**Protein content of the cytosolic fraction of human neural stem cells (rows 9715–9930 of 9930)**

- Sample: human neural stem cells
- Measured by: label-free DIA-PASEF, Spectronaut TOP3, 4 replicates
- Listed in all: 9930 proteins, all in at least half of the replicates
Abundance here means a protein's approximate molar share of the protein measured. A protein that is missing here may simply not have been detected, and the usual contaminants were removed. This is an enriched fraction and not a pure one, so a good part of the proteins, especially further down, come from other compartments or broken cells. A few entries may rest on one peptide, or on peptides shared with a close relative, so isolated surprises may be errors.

- MAP3K21  1.8 ppm
- USP27X  1.8 ppm
- PPP1R26  1.8 ppm
- ZNF839  1.8 ppm
- ZBTB48  1.8 ppm
- ESRRG  1.8 ppm
- ZNHIT1  1.8 ppm
- TMEM74  1.8 ppm
- CACNB2  1.8 ppm
- UMAD1  1.8 ppm
- TTC39B  1.8 ppm
- ZNF714  1.8 ppm
- UBN1  1.8 ppm
- RIMS2  1.8 ppm
- PRELP  1.8 ppm
- TMCC2  1.8 ppm
- PRNP  1.8 ppm
- CDK20  1.8 ppm
- ZNF142  1.8 ppm
- AFF3  1.8 ppm
- EPB41L4A  1.7 ppm
- ZNF711  1.7 ppm
- PDZRN3  1.7 ppm
- MBD6  1.7 ppm
- SYTL4  1.7 ppm
- MEGF6  1.7 ppm
- PDGFC  1.7 ppm
- CRIP1  1.7 ppm
- MSL3  1.7 ppm
- HSD11B2  1.7 ppm
- CLVS1  1.7 ppm
- PLA2G12A  1.7 ppm
- KLHL15  1.7 ppm
- FAM13B  1.7 ppm
- SULT4A1  1.7 ppm
- SYDE2  1.7 ppm
- PHACTR1  1.7 ppm
- ANKRD6  1.7 ppm
- ZNF35  1.7 ppm
- ODAD2  1.6 ppm
- METRN  1.6 ppm
- HMGXB3  1.6 ppm
- THAP1  1.6 ppm
- PODXL2  1.6 ppm
- EEIG1  1.6 ppm
- ZNF763  1.6 ppm
- ZNF284  1.6 ppm
- ZFP41  1.6 ppm
- ZNF490  1.6 ppm
- RGS19  1.6 ppm
- TBC1D8B  1.6 ppm
- PMS2P11  1.6 ppm
- FGF8  1.6 ppm
- LEF1  1.5 ppm
- ZNF519  1.5 ppm
- ZNF235  1.5 ppm
- PARVB  1.5 ppm
- CD34  1.5 ppm
- TTYH2  1.5 ppm
- ST6GAL2  1.5 ppm
- SLC41A1  1.5 ppm
- KCNMB4  1.5 ppm
- ADGRB2  1.5 ppm
- TFPI  1.5 ppm
- OLFML2B  1.5 ppm
- MDM2  1.5 ppm
- ERBB4  1.4 ppm
- DPYD  1.4 ppm
- ZNF10  1.4 ppm
- COX14  1.4 ppm
- ZNF214  1.4 ppm
- MLLT6  1.4 ppm
- ZNF197  1.4 ppm
- ABHD18  1.4 ppm
- PRPH  1.4 ppm
- HBEGF  1.4 ppm
- BGN  1.4 ppm
- ZBTB3  1.4 ppm
- C11orf24  1.4 ppm
- SS18L2  1.4 ppm
- NEK8  1.4 ppm
- HINFP  1.4 ppm
- SPRY2  1.4 ppm
- MICU3  1.4 ppm
- CHN2  1.4 ppm
- ZBTB18  1.4 ppm
- GMCL1  1.4 ppm
- RHBDF2  1.3 ppm
- SH2D3C  1.3 ppm
- DLGAP1  1.3 ppm
- ZBTB41  1.3 ppm
- ZNF597  1.3 ppm
- CTF1  1.3 ppm
- EVA1B  1.3 ppm
- ZNF276  1.3 ppm
- CES3  1.3 ppm
- DRAXIN  1.3 ppm
- TNFRSF10C  1.3 ppm
- SLIT3  1.3 ppm
- SPRED1  1.3 ppm
- ZNF33A  1.3 ppm
- PRRT2  1.3 ppm
- SPRED2  1.2 ppm
- PRUNE2  1.2 ppm
- CDCA7  1.2 ppm
- ZNF174  1.2 ppm
- CDPF1  1.2 ppm
- TMEM138  1.2 ppm
- CYP27A1  1.2 ppm
- MAML2  1.2 ppm
- ZNF282  1.2 ppm
- ZNF518A  1.2 ppm
- SRY  1.2 ppm
- S100A6  1.2 ppm
- RAX  1.1 ppm
- TGIF1  1.1 ppm
- SLITRK6  1.1 ppm
- CPQ  1.1 ppm
- ZNF514  1.1 ppm
- ZNF275  1.1 ppm
- NPR2  1.1 ppm
- PTPN18  1.1 ppm
- ZBTB8B  1.1 ppm
- SUSD2  1.1 ppm
- RFNG  1.1 ppm
- DENND1B  1.1 ppm
- AHR  1.1 ppm
- ZNF888  1.1 ppm
- DYRK2  1.1 ppm
- SH2D4A  1.1 ppm
- MAB21L2  1.1 ppm
- DDR2  1 ppm
- TMT1B  1 ppm
- ZNF394  1 ppm
- AKR1C2  1 ppm
- DNAH12  1 ppm
- BBS10  1 ppm
- PLAT  1 ppm
- IKZF2  1 ppm
- ZNF385B  0.99 ppm
- IKZF1  0.97 ppm
- TRMT12  0.97 ppm
- XKR7  0.94 ppm
- E2F1  0.93 ppm
- BNC2  0.92 ppm
- PMS2CL  0.92 ppm
- NOL4  0.91 ppm
- E2F8  0.91 ppm
- SPIN4  0.9 ppm
- FLVCR2  0.9 ppm
- SLC19A2  0.9 ppm
- PWWP2B  0.89 ppm
- CDH1  0.88 ppm
- ARHGEF19  0.87 ppm
- GNAS  0.86 ppm
- EPS8L2  0.85 ppm
- MEGF10  0.85 ppm
- TIGD7  0.83 ppm
- ZNF503  0.81 ppm
- PHTF2  0.8 ppm
- ZNF658  0.8 ppm
- LTBP3  0.8 ppm
- BICC1  0.76 ppm
- GRM2  0.76 ppm
- NINJ1  0.73 ppm
- MTARC2  0.73 ppm
- ZKSCAN5  0.72 ppm
- KLHL36  0.72 ppm
- ATXN7L1  0.71 ppm
- ZSCAN20  0.71 ppm
- FAM13C  0.7 ppm
- OPCML  0.7 ppm
- SERPINB8  0.69 ppm
- CALCRL  0.68 ppm
- GLIS2  0.67 ppm
- GRM5  0.66 ppm
- SLC25A42  0.65 ppm
- C2orf42  0.62 ppm
- NAT8L  0.61 ppm
- LHFPL6  0.61 ppm
- ZNF583  0.6 ppm
- PCDH18  0.59 ppm
- CAMK2B  0.58 ppm
- ZNF112  0.57 ppm
- ZNF319  0.57 ppm
- CNKSR1  0.56 ppm
- ZNF416  0.56 ppm
- METTL24  0.55 ppm
- KLF7  0.54 ppm
- LGI1  0.52 ppm
- MTF1  0.52 ppm
- GMFG  0.51 ppm
- ZNF862  0.51 ppm
- C1orf21  0.51 ppm
- HCN4  0.48 ppm
- LGR5  0.47 ppm
- EZH1  0.46 ppm
- RNF135  0.42 ppm
- TIGD2  0.39 ppm
- ZNF549  0.38 ppm
- LAMC2  0.36 ppm
- IDNK  0.35 ppm
- FAM83B  0.34 ppm
- ZNF33B  0.33 ppm
- ZBTB46  0.33 ppm
- SYN2  0.3 ppm
- HERC3  0.27 ppm
- ZNF486  0.25 ppm
- ZNF703  0.25 ppm
- LRRC17  0.24 ppm
- TMEM132E  0.2 ppm
- ZNF568  0.18 ppm
- CEBPG  0.11 ppm
- ATP6V0A4  0.085 ppm
- ZMYND19  0.085 ppm
- DDX12P  0.037 ppm